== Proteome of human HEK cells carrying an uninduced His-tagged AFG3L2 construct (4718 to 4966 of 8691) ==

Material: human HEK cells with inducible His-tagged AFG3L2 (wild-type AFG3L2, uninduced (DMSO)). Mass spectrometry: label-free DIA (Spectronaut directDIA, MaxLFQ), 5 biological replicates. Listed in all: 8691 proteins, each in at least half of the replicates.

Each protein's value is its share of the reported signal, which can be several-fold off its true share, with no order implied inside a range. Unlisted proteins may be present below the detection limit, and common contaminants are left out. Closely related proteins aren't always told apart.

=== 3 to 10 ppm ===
sn-1-specific diacylglycerol lipase ABHD11 (ABHD11) [Q8NFV4]
Adenosine deaminase (ADA) [P00813]
Probable inactive tRNA-specific adenosine deaminase-like protein 3 (ADAT3) [Q96EY9]
Adiponectin receptor protein 1 (ADIPOR1) [Q96A54]
A-kinase anchor protein 10, mitochondrial (AKAP10) [O43572]
DNA oxidative demethylase ALKBH2 (ALKBH2) [Q6NS38]
Activating molecule in BECN1-regulated autophagy protein 1 (AMBRA1) [Q9C0C7]
Annexin A1 (ANXA1) [P04083]
Rho GTPase-activating protein 10 (ARHGAP10) [A1A4S6]
Rho GTPase-activating protein 21 (ARHGAP21) [Q5T5U3]
AT-rich interactive domain-containing protein 3A (ARID3A) [Q99856]
LisH domain-containing protein ARMC9 (ARMC9) [Q7Z3E5]
Aryl hydrocarbon receptor nuclear translocator (ARNT) [P27540]
Splicing regulator ARVCF (ARVCF) [O00192]
Autophagy-related protein 16-1 (ATG16L1) [Q676U5]
Ataxin-1-like (ATXN1L) [P0C7T5]
BRISC and BRCA1-A complex member 2 (BABAM2) [Q9NXR7]
Bromo adjacent homology domain-containing 1 protein (BAHD1) [Q8TBE0]
Ubiquitin carboxyl-terminal hydrolase BAP1 (BAP1) [Q92560]
BBSome complex member BBS4 (BBS4) [Q96RK4]
Baculoviral IAP repeat-containing protein 2 (BIRC2) [Q13490]
Biogenesis of lysosome-related organelles complex 1 subunit 1 (BLOC1S1) [P78537]
Bridge-like lipid transfer protein family member 2 (BLTP2) [Q14667]
Integrator complex assembly factor BRAT1 (BRAT1) [Q6PJG6]
BSD domain-containing protein 1 (BSDC1) [Q9NW68]
Glycoprotein-N-acetylgalactosamine 3-beta-galactosyltransferase 1 (C1GALT1) [Q9NS00]
Calcium/calmodulin-dependent protein kinase type 1 (CAMK1) [Q14012]
Calcium/calmodulin-dependent protein kinase kinase 1 (CAMKK1) [Q8N5S9]
Soluble calcium-activated nucleotidase 1 (CANT1) [Q8WVQ1]
3-oxoacyl-[acyl-carrier-protein] reductase (CBR4) [Q8N4T8]
Coiled-coil domain-containing protein 186 (CCDC186) [Q7Z3E2]
Cyclin-H (CCNH) [P51946]
Cdc42 effector protein 4 (CDC42EP4) [Q9H3Q1]
Cyclin-dependent kinase 13 (CDK13) [Q14004]
DNA replication factor Cdt1 (CDT1) [Q9H211]
CCAAT/enhancer-binding protein alpha (CEBPA) [P49715]
Centromere protein I (CENPI) [Q92674]
Centromere protein T (CENPT) [Q96BT3]
Centrosomal protein of 192 kDa (CEP192) [Q8TEP8]
Centrosome-associated protein CEP250 (CEP250) [Q9BV73]
Ceramide synthase 2 (CERS2) [Q96G23]
Choline kinase alpha (CHKA) [P35790]
Protein Churchill (CHURC1) [Q8WUH1]
Cytosolic iron-sulfur assembly component 2A (CIAO2A) [Q9H5X1]
CDGSH iron-sulfur domain-containing protein 1 (CISD1) [Q9NZ45]
H(+)/Cl(-) exchange transporter 7 (CLCN7) [P51798]
Protein CLEC16A (CLEC16A) [Q2KHT3]
Bis(monoacylglycero)phosphate synthase CLN5 (CLN5) [O75503]
Protein CMSS1 (CMSS1) [Q9BQ75]
Protein canopy homolog 4 (CNPY4) [Q8N129]
Cordon-bleu protein-like 1 (COBLL1) [Q53SF7]
Cytochrome c oxidase assembly protein COX20, mitochondrial (COX20) [Q5RI15]
Cartilage-associated protein (CRTAP) [O75718]
Very large A-kinase anchor protein (CRYBG3) [Q68DQ2]
Centriolar satellite-associated tubulin polyglutamylase complex regulator 1 (CSTPP1) [Q9H6J7]
Dachshund homolog 1 (DACH1) [Q9UI36]
DDB1- and CUL4-associated factor 5 (DCAF5) [Q96JK2]
Deoxycytidine kinase (DCK) [P27707]
Putative hydrolase DDAH2 (DDAH2) [O95865]
D-glutamate cyclase, mitochondrial (DGLUCY) [Q7Z3D6]
Dehydrogenase/reductase SDR family member 11 (DHRS11) [Q6UWP2]
Divergent protein kinase domain 1A (DIPK1A) [Q5T7M9]
Divergent protein kinase domain 2A (DIPK2A) [Q8NDZ4]
Homeobox protein DLX-5 (DLX5) [P56178]
DmX-like protein 2 (DMXL2) [Q8TDJ6]
Dysbindin (DTNBP1) [Q96EV8]
Dual specificity protein phosphatase 19 (DUSP19) [Q8WTR2]
EF-hand domain-containing protein 1 (EFHC1) [Q5JVL4]
Embigin (EMB) [Q6PCB8]
Endoplasmic reticulum membrane protein complex subunit 7 (EMC7) [Q9NPA0]
Echinoderm microtubule-associated protein-like 5 (EML5) [Q05BV3]
Eomesodermin homolog (EOMES) [O95936]
Endoplasmic reticulum aminopeptidase 1 (ERAP1) [Q9NZ08]
DNA excision repair protein ERCC-5 (ERCC5) [P28715]
Erlin-1 (ERLIN1) [O75477]
Exostosin-like 2 (EXTL2) [Q9UBQ6]
Protein FAM117B (FAM117B) [Q6P1L5]
F-box/LRR-repeat protein 19 (FBXL19) [Q6PCT2]
F-box only protein 38 (FBXO38) [Q6PIJ6]
F-box/WD repeat-containing protein 8 (FBXW8) [Q8N3Y1]
Fibroblast growth factor 2 (FGF2) [P09038]
Forkhead box protein O3 (FOXO3) [O43524]
UDP-glucose 4-epimerase (GALE) [Q14376]
Gigaxonin (GAN) [Q9H2C0]
Glucocorticoid modulatory element-binding protein 1 (GMEB1) [Q9Y692]
GMP reductase 1 (GMPR) [P36959]
Vesicle transport protein GOT1B (GOLT1B) [Q9Y3E0]
Glypican-4 (GPC4) [O75487]
G-protein coupled receptor-associated sorting protein 2 (GPRASP2) [Q96D09]
Progranulin (GRN) [P28799]
Histone deacetylase 1 (HDAC1) [Q13547]
Methyltransferase HEMK2 (HEMK2) [Q9Y5N5]
Probable E3 ubiquitin-protein ligase HERC1 (HERC1) [Q15751]
HIRA-interacting protein 3 (HIRIP3) [Q9BW71]
Homeobox protein Hox-A5 (HOXA5) [P20719]
Inactive hydroxysteroid dehydrogenase-like protein 1 (HSDL1) [Q3SXM5]
Protein HTATIP2 (HTATIP2) [Q9BUP3]
Isocitrate dehydrogenase [NAD] subunit gamma, mitochondrial (IDH3G) [P51553]
Interferon-related developmental regulator 2 (IFRD2) [Q12894]
Intraflagellar transport protein 74 homolog (IFT74) [Q96LB3]
Integrator complex subunit 9 (INTS9) [Q9NV88]
Insulin receptor substrate 2 (IRS2) [Q9Y4H2]
Insulin gene enhancer protein ISL-2 (ISL2) [Q96A47]
Integrin alpha-1 (ITGA1) [P56199]
Integrin alpha-6 (ITGA6) [P23229]
Bifunctional peptidase and arginyl-hydroxylase JMJD5 (KDM8) [Q8N371]
Dyslexia-associated protein KIAA0319-like protein (KIAA0319L) [Q8IZA0]
Uncharacterized protein KIAA2013 (KIAA2013) [Q8IYS2]
Kinesin-like protein KIF15 (KIF15) [Q9NS87]
Kelch-like protein 11 (KLHL11) [Q9NVR0]
Importin subunit alpha-6 (KPNA5) [O15131]
Protein KRI1 homolog (KRI1) [Q8N9T8]
LIM domain-binding protein 1 (LDB1) [Q86U70]
Protein lin-28 homolog B (LIN28B) [Q6ZN17]
Acyl-CoA:lysophosphatidylglycerol acyltransferase 1 (LPGAT1) [Q92604]
DISP complex protein LRCH3 (LRCH3) [Q96II8]
Low-density lipoprotein receptor-related protein 2 (LRP2) [P98164]
MAP kinase-activated protein kinase 2 (MAPKAPK2) [P49137]
Microspherule protein 1 (MCRS1) [Q96EZ8]
MTOR-associated protein MEAK7 (MEAK7) [Q6P9B6]
Major facilitator superfamily domain-containing protein 8 (MFSD8) [Q8NHS3]
E3 ubiquitin-protein ligase MIB1 (MIB1) [Q86YT6]
Migration and invasion enhancer 1 (MIEN1) [Q9BRT3]
MAP kinase-interacting serine/threonine-protein kinase 1 (MKNK1) [Q9BUB5]
Mixed lineage kinase domain-like protein (MLKL) [Q8NB16]
MLX-interacting protein (MLXIP) [Q9HAP2]
Molybdopterin synthase catalytic subunit (MOCS2) [O96007]
M-phase phosphoprotein 9 (MPHOSPH9) [Q99550]
Large ribosomal subunit protein bL27m (MRPL27) [Q9P0M9]
Small ribosomal subunit protein uS3m (MRPS24) [Q96EL2]
MSL complex subunit 3 (MSL3) [Q8N5Y2]
Microtubule cross-linking factor 1 (MTCL1) [Q9Y4B5]
Transcription termination factor 3, mitochondrial (MTERF3) [Q96E29]
Mitochondrial ribosome-associated GTPase 1 (MTG1) [Q9BT17]
Mitochondrial ribosome-associated GTPase 2 (MTG2) [Q9H4K7]
Phosphatidylinositol-3,5-bisphosphate 3-phosphatase MTMR14 (MTMR14) [Q8NCE2]
Protein MTSS 2 (MTSS2) [Q765P7]
Microtubule-associated tumor suppressor 1 (MTUS1) [Q9ULD2]
Metaxin-1 (MTX1) [Q13505]
NGFI-A-binding protein 2 (NAB2) [Q15742]
Nucleus accumbens-associated protein 2 (NACC2) [Q96BF6]
Nuclear receptor coactivator 3 (NCOA3) [Q9Y6Q9]
Nuclear receptor coactivator 6 (NCOA6) [Q14686]
Adaptin ear-binding coat-associated protein 1 (NECAP1) [Q8NC96]
E3 ubiquitin-protein ligase NEDD4 (NEDD4) [P46934]
Serine/threonine-protein kinase Nek1 (NEK1) [Q96PY6]
Nuclear factor 1 X-type (NFIX) [Q14938]
Protein Niban 1 (NIBAN1) [Q9BZQ8]
Uncharacterized protein NKAPD1 (NKAPD1) [Q6ZUT1]
Glycylpeptide N-tetradecanoyltransferase 2 (NMT2) [O60551]
E3 SUMO-protein ligase NSE2 (NSMCE2) [Q96MF7]
7-methylguanosine phosphate-specific 5'-nucleotidase (NT5C3B) [Q969T7]
Iron-sulfur cluster transfer protein NUBPL (NUBPL) [Q8TB37]
Bis(5'-nucleosyl)-tetraphosphatase [asymmetrical] (NUDT2) [P50583]
ADP-ribose glycohydrolase OARD1 (OARD1) [Q9Y530]
Poly(A) polymerase beta (PAPOLB) [Q9NRJ5]
Protein mono-ADP-ribosyltransferase PARP16 (PARP16) [Q8N5Y8]
Protein PAXX (PAXX) [Q9BUH6]
Peroxisomal biogenesis factor 19 (PEX19) [P40855]
6-phosphofructo-2-kinase/fructose-2,6-bisphosphatase 4 (PFKFB4) [Q16877]
Glucose 1,6-bisphosphate synthase (PGM2L1) [Q6PCE3]
Phosphatase and actin regulator 4 (PHACTR4) [Q8IZ21]
Phosphorylase b kinase regulatory subunit alpha, skeletal muscle isoform (PHKA1) [P46020]
Pleckstrin homology-like domain family B member 3 (PHLDB3) [Q6NSJ2]
GPI ethanolamine phosphate transferase 3, catalytic subunit (PIGO) [Q8TEQ8]
1-phosphatidylinositol 3-phosphate 5-kinase (PIKFYVE) [Q9Y2I7]
Type 1 phosphatidylinositol 4,5-bisphosphate 4-phosphatase (PIP4P1) [Q86T03]
Pleckstrin homology domain-containing family A member 7 (PLEKHA7) [Q6IQ23]
Pleckstrin homology domain-containing family G member 2 (PLEKHG2) [Q9H7P9]
Protection of telomeres protein 1 (POT1) [Q9NUX5]
Palmitoyl-protein thioesterase 1 (PPT1) [P50897]
Lysosomal Pro-X carboxypeptidase (PRCP) [P42785]
Protein kinase C alpha type (PRKCA) [P17252]
U4/U6 small nuclear ribonucleoprotein Prp31 (PRPF31) [Q8WWY3]
Proline-rich protein 11 (PRR11) [Q96HE9]
Homologous-pairing protein 2 homolog (PSMC3IP) [Q9P2W1]
Phosphatidylserine synthase 1 (PTDSS1) [P48651]
Receptor-type tyrosine-protein phosphatase alpha (PTPRA) [P18433]
Pyrroline-5-carboxylate reductase 3 (PYCR3) [Q53H96]
R3H and coiled-coil domain-containing protein 1 (R3HCC1) [Q9Y3T6]
Rab-3A-interacting protein (RAB3IP) [Q96QF0]
RAB6A-GEF complex partner protein 2 (RGP1) [Q92546]
RAD50-interacting protein 1 (RINT1) [Q6NUQ1]
Receptor-interacting serine/threonine-protein kinase 1 (RIPK1) [Q13546]
E3 ubiquitin-protein transferase RMND5A (RMND5A) [Q9H871]
E3 ubiquitin-protein ligase RNF138 (RNF138) [Q8WVD3]
E3 ubiquitin-protein ligase RNF187 (RNF187) [Q5TA31]
Retinitis pigmentosa 9 protein (RP9) [Q8TA86]
Pseudouridylate synthase RPUSD4, mitochondrial (RPUSD4) [Q96CM3]
Rhotekin (RTKN) [Q9BST9]
Retinoic acid receptor RXR-alpha (RXRA) [P19793]
Epimerase family protein SDR39U1 (SDR39U1) [Q9NRG7]
Vesicle-trafficking protein SEC22a (SEC22A) [Q96IW7]
Protein transport protein Sec24D (SEC24D) [O94855]
Probable helicase senataxin (SETX) [Q7Z333]
SH3 domain-containing kinase-binding protein 1 (SH3KBP1) [Q96B97]
Sialate O-acetylesterase (SIAE) [Q9HAT2]
Tyrosine-protein phosphatase non-receptor type substrate 1 (SIRPA) [P78324]
Homeobox protein SIX4 (SIX4) [Q9UIU6]
Spindle and kinetochore-associated protein 3 (SKA3) [Q8IX90]
Excitatory amino acid transporter 3 (SLC1A1) [P43005]
Zinc transporter 7 (SLC30A7) [Q8NEW0]
Sodium/myo-inositol cotransporter (SLC5A3) [P53794]
Protein-lysine N-methyltransferase SMYD4 (SMYD4) [Q8IYR2]
Small nuclear ribonucleoprotein F (SNRPF) [P62306]
Sorting nexin-29 (SNX29) [Q8TEQ0]
SPATS2-like protein (SPATS2L) [Q9NUQ6]
Serine/threonine-protein kinase STK11 (STK11) [Q15831]
Stomatin (STOM) [P27105]
Transcriptional adapter 1 (TADA1) [Q96BN2]
Transcriptional adapter 3 (TADA3) [O75528]
Protein TANC2 (TANC2) [Q9HCD6]
Antigen peptide transporter 1 (TAP1) [Q03518]
T-complex protein 11-like protein 1 (TCP11L1) [Q9NUJ3]
Transcription factor AP-2-alpha (TFAP2A) [P05549]
Trimethylguanosine synthase (TGS1) [Q96RS0]
Rho guanine nucleotide exchange factor TIAM1 (TIAM1) [Q13009]
Tight junction-associated protein 1 (TJAP1) [Q5JTD0]
Serine/threonine-protein kinase tousled-like 1 (TLK1) [Q9UKI8]
Transmembrane protein 41B (TMEM41B) [Q5BJD5]
Tumor protein p73 (TP73) [O15350]
Tumor protein D53 (TPD52L1) [Q16890]
Trafficking protein particle complex subunit 1 (TRAPPC1) [Q9Y5R8]
E3 ubiquitin-protein ligase TRIM9 (TRIM9) [Q9C026]
Zinc finger transcription factor Trps1 (TRPS1) [Q9UHF7]
TSC22 domain family protein 1 (TSC22D1) [Q15714]
Testis-specific Y-encoded-like protein 1 (TSPYL1) [Q9H0U9]
18S rRNA aminocarboxypropyltransferase (TSR3) [Q9UJK0]
E3 ubiquitin-protein ligase TTC3 (TTC3) [P53804]
Tetratricopeptide repeat protein 7B (TTC7B) [Q86TV6]
Ubiquitin-associated protein 1 (UBAP1) [Q9NZ09]
2-hydroxyacylsphingosine 1-beta-galactosyltransferase (UGT8) [Q16880]
Ubiquinol-cytochrome c reductase complex assembly factor 4 (UQCC4) [Q4G0I0]
WD repeat and coiled-coil-containing protein (WDCP) [Q9H6R7]
WD repeat and FYVE domain-containing protein 1 (WDFY1) [Q8IWB7]
Integrator complex assembly factor WDR73 (WDR73) [Q6P4I2]
Endoribonuclease YbeY (YBEY) [P58557]
YEATS domain-containing protein 2 (YEATS2) [Q9ULM3]
Zinc finger C3H1 domain-containing protein (ZFC3H1) [O60293]
Zinc finger FYVE domain-containing protein 1 (ZFYVE1) [Q9HBF4]
Zinc finger protein with KRAB and SCAN domains 1 (ZKSCAN1) [P17029]
Zinc finger protein with KRAB and SCAN domains 8 (ZKSCAN8) [Q15776]
Zinc finger protein 285 (ZNF285) [Q96NJ3]
Zinc finger protein 384 (ZNF384) [Q8TF68]
Zinc finger protein 385A (ZNF385A) [Q96PM9]
Zinc finger protein 507 (ZNF507) [Q8TCN5]
Zinc finger protein 703 (ZNF703) [Q9H7S9]
Zinc finger protein 724 (ZNF724) [A8MTY0]
Zinc finger HIT domain-containing protein 1 (ZNHIT1) [O43257]